# prfC (Peptide chain release factor 3) in Yersinia pestis

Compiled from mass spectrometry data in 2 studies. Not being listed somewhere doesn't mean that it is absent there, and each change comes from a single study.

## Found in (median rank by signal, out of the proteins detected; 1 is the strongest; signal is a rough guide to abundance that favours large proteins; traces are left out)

* cultured cells  no. 150 of 1600 (1 study)
* flea proventriculus (Yersinia pestis with Xenopsylla cheopis)  no. 680 of 1300 (1 study)

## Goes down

* hdfR deletion vs wild type, grown at 37 °C [Yersinia pestis KIM10+ grown in LB broth at 37 °C to mid-exponential phase]: 1.5-fold (n=5)